# Zc3h6, Zinc finger CCCH domain-containing protein 6 in Mus musculus

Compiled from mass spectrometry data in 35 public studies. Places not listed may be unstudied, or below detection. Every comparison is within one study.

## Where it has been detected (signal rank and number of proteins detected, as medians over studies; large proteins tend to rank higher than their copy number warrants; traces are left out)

marginal zone B cells  no. 900 of 4900 (1 study)
splenic marginal zone B cells  no. 900 of 4900 (1 study)
late 1-cell embryo  no. 1100 of 5200 (2 studies, 1100 to 1200)
late 2-cell embryo  no. 1200 of 5200 (2 studies, 1100 to 1200)
MII oocytes  no. 1300 of 5200 (2 studies, 1300 to 1400)
preosteoclasts  no. 1600 of 5600 (1 study)
C2C12 cells  no. 1800 of 7200 (1 study)
IMG microglial cells  no. 2100 of 8300 (1 study)
cecum  no. 1700 of 4200 (1 study)
1-cell embryo  no. 1600 of 2500 (1 study)
RAW264.7 cells (Mus musculus with Streptococcus suis)  no. 1800 of 2800 (1 study)
blood progenitor cells  no. 3100 of 8300 (1 study)
peritoneal exudate cells  no. 2600 of 4700 (1 study)
cortical neurons  no. 3000 of 6000 (3 studies, 1400 to 5400)
cultured microglia  no. 3200 of 7000 (1 study)
diaphragm  no. 3600 of 6100 (1 study)
BV-2 cells  no. 4200 of 8100 (1 study)
colon  no. 4400 of 8800 (1 study)
forebrain  no. 4200 of 7600 (1 study)
brain  no. 4500 of 8300 (5 studies, 1700 to 6000)
AML cells  no. 3700 of 5600 (1 study)
retina  no. 4900 of 7700 (1 study)

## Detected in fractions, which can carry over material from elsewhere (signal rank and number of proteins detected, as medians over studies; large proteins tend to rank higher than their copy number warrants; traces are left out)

C2C12 cells, nucleus  no. 1600 of 5800 (1 study)
C2C12 cells, cytoplasm  no. 1900 of 6900 (1 study)
cerebral cortex, cytosol  no. 2100 of 8200 (1 study)

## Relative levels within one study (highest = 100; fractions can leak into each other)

late 1-cell embryo 100, late 2-cell embryo 88, MII oocytes 84, 4-cell embryo 76, down to blastocyst 13

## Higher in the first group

Myc knockout vs control [splenic follicular B cells from mice, sorted and activated in culture with anti-IgM and IL-4 for 24 h]: 2.1-fold (n=3)
LPS (24 h) vs untreated, in Kdm5b knockout cells [immortalized adult-derived mouse microglial (IMG) cells]: 1.6-fold (n=3)
fast food-mimicking diet vs low-fat diet, both at 22 °C for 24 weeks [liver of adult male mice]: 1.6-fold (n=6)
450 mOsm/l medium vs 350 mOsm/l control, both at 37 °C [quiescent primary lung fibroblasts from mice, grown to confluence in culture]: 1.6-fold (n=2)
postnatal day 5 vs day 2 [oocytes isolated from mouse ovaries]: 5-fold (n=6)

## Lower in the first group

activated vs naive [primary B cells from mouse lymph nodes]: quantified only in Naive (n=3)
anti-CD40 + IL-4 (40 h) vs naive [B cells purified from lymph nodes of adult C57BL/6 mice]: quantified only in naive (n=3)
anti-IgM (40 h) vs naive [B cells purified from lymph nodes of adult C57BL/6 mice]: quantified only in naive (n=3)
anti-IgM + anti-CD40 (40 h) vs naive [B cells purified from lymph nodes of adult C57BL/6 mice]: quantified only in naive (n=3)
anti-IgM + anti-CD40 + IL-4 (40 h) vs naive [B cells purified from lymph nodes of adult C57BL/6 mice]: quantified only in naive (n=3)
anti-IgM + IL-4 (40 h) vs naive [B cells purified from lymph nodes of adult C57BL/6 mice]: quantified only in naive (n=3)
Compound 27 Elovl1 inhibitor (5 days) vs vehicle [cytoplasmic fraction of bone marrow cells from INR leukemic mice co-cultured with bone marrow endothelial cells]: 2.5-fold (n=3)
CYLD-deficient vs wild-type, day 4 of reprogramming [mouse embryonic fibroblasts and early iPSC colonies during reprogramming with Yamanaka factors]: 4.3-fold (n=3)
NPLC0393 vs no NPLC0393, both with CCl4 [liver of male C57BL/6 mice]: 1.4-fold (n=3)

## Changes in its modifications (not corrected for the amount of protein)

S1150 phosphorylation (Q8BYK8): dexamethasone vs untreated, both insulin-stimulated [mouse 3T3-L1 adipocytes differentiated in culture]: 1.7-fold higher (n=4)
S1150 phosphorylation (Q8BYK8): dexamethasone vs untreated, both unstimulated [mouse 3T3-L1 adipocytes differentiated in culture]: 1.9-fold higher (n=4)
S1150 phosphorylation (Q8BYK8): quizartinib (24 h) vs untreated [mouse Ba/F3 cells expressing FLT3-ITD with the insertion in the juxtamembrane domain]: 2.1-fold higher (n=4)
S1150 phosphorylation (Q8BYK8): 32 °C vs 37 °C, both in 350 mOsm/l medium [quiescent primary lung fibroblasts from mice, grown to confluence in culture]: 1.4-fold higher (n=2)
S199 phosphorylation (Q8BYK8): dexamethasone vs untreated, both insulin-stimulated [mouse 3T3-L1 adipocytes differentiated in culture]: 1.9-fold higher (n=4)
S199 phosphorylation (Q8BYK8): dexamethasone vs untreated, both unstimulated [mouse 3T3-L1 adipocytes differentiated in culture]: 2-fold higher (n=4)
S454 phosphorylation (Q8BYK8): dexamethasone vs untreated, both unstimulated [mouse 3T3-L1 adipocytes differentiated in culture]: 2.9-fold higher (n=4)
Y450 phosphorylation (Q8BYK8): dexamethasone vs untreated, both insulin-stimulated [mouse 3T3-L1 adipocytes differentiated in culture]: 2.2-fold higher (n=4)
Y450 phosphorylation (Q8BYK8): dexamethasone vs untreated, both unstimulated [mouse 3T3-L1 adipocytes differentiated in culture]: 2.1-fold higher (n=4)